**DeHydrogenases, Short chain (dhs-20), Caenorhabditis elegans**

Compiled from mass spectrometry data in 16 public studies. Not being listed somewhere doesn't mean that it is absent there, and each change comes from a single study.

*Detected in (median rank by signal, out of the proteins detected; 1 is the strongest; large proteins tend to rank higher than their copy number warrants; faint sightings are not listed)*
- adult worm | #1300 of 2100 (1 study)
- whole body | #2200 of 5100 (4 studies, 150 to 3000)
- larva | #2000 of 3300 (1 study)
- young adult | #2500 of 5200 (2 studies, 2100 to 2900)
- whole organism | #2300 of 4500 (4 studies, 1700 to 3100)
- whole animal | #2800 of 5500 (2 studies, 2300 to 3200)

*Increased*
- whole adult Caenorhabditis elegans worms fed E. coli HT115 | adult day 12 vs adult day 2, both control RNAi | 1.6× (n=5)

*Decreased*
- whole L1 larvae of Caenorhabditis elegans (wild type N2) | UV-B (60 mJ/cm2, 6 h) vs mock treatment | 1.8× (n=5)
- whole L1 larvae of Caenorhabditis elegans lin-52(n771) mutants | UV-B (60 mJ/cm2, 6 h) vs mock treatment | 1.6× (n=5)
- insoluble protein aggregates from Caenorhabditis elegans | day 6 vs day 0, wild type | 2.4× (n=3)
- whole adult C. elegans worms | day 15 vs day 1 of adulthood, wild type | 1.7× (n=4)
- whole adult Caenorhabditis elegans worms fed E. coli HT115 | tif-1A RNAi vs control RNAi at adult day 12 | 2.1× (n=5)
- whole adult Caenorhabditis elegans worms fed E. coli HT115 | ncl-1 RNAi vs control RNAi at adult day 12 | 2× (n=5)

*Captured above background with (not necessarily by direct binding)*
- streptavidin pull-downs from Caenorhabditis elegans worms | UFD-3 TurboID pull-down vs no TurboID control | 17× (n=3)